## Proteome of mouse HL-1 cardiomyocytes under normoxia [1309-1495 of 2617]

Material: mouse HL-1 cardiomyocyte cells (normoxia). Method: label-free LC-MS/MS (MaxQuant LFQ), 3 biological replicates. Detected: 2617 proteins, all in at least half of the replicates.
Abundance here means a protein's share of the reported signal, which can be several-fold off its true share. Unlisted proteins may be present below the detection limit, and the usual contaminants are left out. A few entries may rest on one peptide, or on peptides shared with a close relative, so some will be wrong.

| Symbol | Accession | Abundance (ppm) |
| --- | --- | --- |
| Dnph1 | Q80VJ3 | 37 |
| Ero1a | Q8R180 | 37 |
| Pgrmc1 | O55022 | 37 |
| Pitrm1 | Q8K411 | 37 |
| Bin1/Bin2/Amph | O08539 | 37 |
| Clpp | O88696 | 37 |
| Dtx3l | Q3UIR3 | 37 |
| Ndufa5 | Q9CPP6 | 37 |
| Usp47 | Q8BY87 | 37 |
| Fip1l1 | Q9D824 | 37 |
| Rfc4 | Q99J62 | 37 |
| Septin8 | Q8CHH9 | 37 |
| Minpp1 | Q9Z2L6 | 37 |
| Ecpas | Q6PDI5 | 36 |
| Zpr1 | Q62384 | 36 |
| Nqo1 | Q64669 | 36 |
| Memo1 | Q91VH6 | 36 |
| Rsl1d1 | Q8BVY0 | 36 |
| Uchl3/Uchl4 | Q9JKB1 | 36 |
| Pgam5 | Q8BX10 | 36 |
| Sec23b | Q9D662 | 36 |
| Ccdc47 | Q9D024 | 36 |
| Tsc22d1/Tsc22d3/Tsc22d4 | P62500 | 36 |
| Prrc2a | Q7TSC1 | 36 |
| Acsl4 | Q9QUJ7 | 35 |
| Rab31/Rab22a | Q921E2 | 35 |
| Fermt2 | Q8CIB5 | 35 |
| Mapk3 | Q63844 | 35 |
| Fubp3 | A2AJ72 | 35 |
| Cdk4 | P30285 | 35 |
| Comt | O88587 | 35 |
| Ptpn11 | P35235 | 35 |
| Diaph1 | O08808 | 35 |
| Cpsf2 | O35218 | 35 |
| Dpp3 | Q99KK7 | 35 |
| Pcdhgc3 | Q91XX1 | 34 |
| Plrg1 | Q922V4 | 34 |
| Map4k4/Tnik | P97820 | 34 |
| Vamp8 | O70404 | 34 |
| Myo18a | Q9JMH9 | 34 |
| Keap1 | Q9Z2X8 | 34 |
| Cfdp1 | O88271 | 34 |
| Smarce1 | O54941 | 34 |
| Arpin | Q9D0A3 | 34 |
| Mrto4 | Q9D0I8 | 34 |
| Cyfip1 | Q7TMB8 | 34 |
| Usp15 | Q8R5H1 | 34 |
| Ciapin1 | Q8WTY4 | 34 |
| Ssr4 | Q62186 | 33 |
| Clns1a | Q61189 | 33 |
| Eci1 | P42125 | 33 |
| Prkar1a/Prkar1b | Q9DBC7 | 33 |
| Zc3h18 | Q0P678 | 33 |
| Mcm3ap | Q9WUU9 | 33 |
| Tuba4a | P68368 | 33 |
| Exosc6 | Q8BTW3 | 33 |
| Sqor | Q9R112 | 33 |
| Pnn | O35691 | 33 |
| Kras | P32883 | 33 |
| Timm10b | Q9WV96 | 33 |
| Cryz | P47199 | 33 |
| Pxn | Q8VI36 | 33 |
| Zwint | Q9CQU5 | 33 |
| Gnai3/Gnat1/Gnat3/… | Q9DC51 | 33 |
| Gigyf2 | Q6Y7W8 | 33 |
| Lsm8 | Q6ZWM4 | 33 |
| Psap | Q61207 | 33 |
| Nup205 | A0A0J9YUD5 | 33 |
| Gtf2f2 | Q8R0A0 | 32 |
| Fam98b | Q80VD1 | 32 |
| Uba3 | Q8C878 | 32 |
| Adpgk | Q8VDL4 | 32 |
| Lmo7 | E9PYI7 | 32 |
| Cobll1 | Q3UMF0 | 32 |
| Ccdc88a | Q5SNZ0 | 32 |
| Ncoa5 | Q91W39 | 32 |
| Ruvbl2 | Q9WTM5 | 31 |
| Cnot1 | Q6ZQ08 | 31 |
| Dclk1/Dcx | Q9JLM8 | 31 |
| Tacc2 | Q9JJG0 | 31 |
| Ebna1bp2 | Q9D903 | 31 |
| Dohh | Q99LN9 | 31 |
| Gatd3 | Q9D172 | 31 |
| Erlin2 | Q8BFZ9 | 31 |
| Lsm2 | O35900 | 31 |
| Ap2m1 | P84091 | 31 |
| Cav1/Cav3 | P49817 | 31 |
| Rabgap1 | A2AWA9 | 31 |
| Trim25 | Q61510 | 31 |
| Gns | Q8BFR4 | 31 |
| Ndufa10 | Q99LC3 | 31 |
| Ncapd2 | Q8K2Z4 | 31 |
| Aldh9a1 | Q9JLJ2 | 31 |
| Mrfap1 | Q9CQL7 | 31 |
| Ado | Q6PDY2 | 31 |
| Znf622 | Q91VY9 | 31 |
| Arfgap2 | Q99K28 | 31 |
| Ndufv2 | Q9D6J6 | 30 |
| Pdcl3 | Q8BVF2 | 30 |
| Mtdh | Q80WJ7 | 30 |
| M6pr | P24668 | 30 |
| Copg1 | Q9QZE5 | 30 |
| Map6 | Q7TSJ2 | 30 |
| Ncbp1 | Q3UYV9 | 30 |
| Hgs | Q99LI8 | 30 |
| Srsf9 | Q9D0B0 | 30 |
| Grb2 | Q60631 | 30 |
| Nxn | P97346 | 30 |
| Col3a1 | P08121 | 30 |
| Cep170 | Q6A065 | 30 |
| Sdcbp | O08992 | 29 |
| Prune2 | Q52KR3 | 29 |
| Ndufb1 | P0DN34 | 29 |
| Pdcd6 | P12815 | 29 |
| Tiprl | Q8BH58 | 29 |
| Ptpa | P58389 | 29 |
| Gsta1/Gsta2/Gsta3 | P13745 | 29 |
| Cox7a2 | P48771 | 29 |
| Stub1 | Q9WUD1 | 29 |
| Abi1/Abi2 | Q8CBW3 | 29 |
| Cttnbp2nl | Q99LJ0 | 29 |
| Ythdf3 | Q8BYK6 | 29 |
| Spart | Q8R1X6 | 29 |
| Nt5c2 | Q3V1L4 | 29 |
| Ube2d2/Ube2d3/Ube2d2b | P62838 | 29 |
| Emc2 | Q9CRD2 | 28 |
| Msh6 | P54276 | 28 |
| Actr1b | Q8R5C5 | 28 |
| Dnajc9 | Q91WN1 | 28 |
| Spag7 | Q7TNE3 | 28 |
| Xpo5 | Q924C1 | 28 |
| Swi5 | A0A0A0MQ99 | 28 |
| Aldh16a1 | Q571I9 | 28 |
| Srsf11 | Q3UIX4 | 28 |
| Adrm1 | Q9JKV1 | 28 |
| Tfam | P40630 | 28 |
| Pc | Q05920 | 28 |
| Ppp2r1b | Q7TNP2 | 28 |
| Prmt5 | Q8CIG8 | 28 |
| Prkaa1 | Q5EG47 | 28 |
| Ap2a1 | P17426 | 28 |
| Nedd8 | P29595 | 28 |
| Arl8a | Q8VEH3 | 28 |
| Rbm17 | Q8JZX4 | 28 |
| Nufip2 | Q5F2E7 | 28 |
| Bzw2 | Q91VK1 | 28 |
| Chchd2 | Q9D1L0 | 28 |
| Mapre2 | Q8R001 | 28 |
| Ctsa | P16675 | 28 |
| Ndufb3 | Q9CQZ6 | 27 |
| Ndufb11 | O09111 | 27 |
| Ralb | Q9JIW9 | 27 |
| 2410002F23Rik | Q3TE80 | 27 |
| Ppp4r2 | Q0VGB7 | 27 |
| Txndc9 | Q9CQ79 | 27 |
| Mta2 | Q9R190 | 27 |
| Mix23 | Q8R3Q6 | 27 |
| Tln2 | Q71LX4 | 27 |
| Mapk15 | Q80Y86 | 27 |
| Ndufa4 | Q62425 | 27 |
| Ap1b1 | O35643 | 27 |
| Tmx1 | Q8VBT0 | 27 |
| Actn1 | A1BN54 | 27 |
| Ssbp1 | Q9CYR0 | 27 |
| U2af1/U2af1l4 | Q9D883 | 27 |
| Tcirg1 | Q9JHF5 | 27 |
| Eif1a | Q60872 | 27 |
| Birc6 | O88738 | 27 |
| Dusp3 | Q9D7X3 | 27 |
| Dhfr | P00375 | 27 |
| Cd47 | Q61735 | 27 |
| Ddah2 | Q99LD8 | 27 |
| Snrpa | Q62189 | 27 |
| Rad21 | Q61550 | 27 |
| Spag9 | Q58A65 | 27 |
| Palm | Q9Z0P4 | 27 |
| Arfgap1 | Q9EPJ9 | 26 |
| Srp54 | P14576 | 26 |
| Ddx3y/Ddx4 | Q62095 | 26 |
| Luc7l | Q9CYI4 | 26 |
| Ndufs6 | P52503 | 26 |
| Atp6v1g1 | Q9CR51 | 26 |
| Vps4b/Vps4a/Fignl1 | P46467 | 26 |
| Pcyt1a/Pcyt1b | P49586 | 26 |
| Mov10 | P23249 | 26 |
| Pdxdc1 | Q99K01 | 26 |
| Ube2o | Q6ZPJ3 | 26 |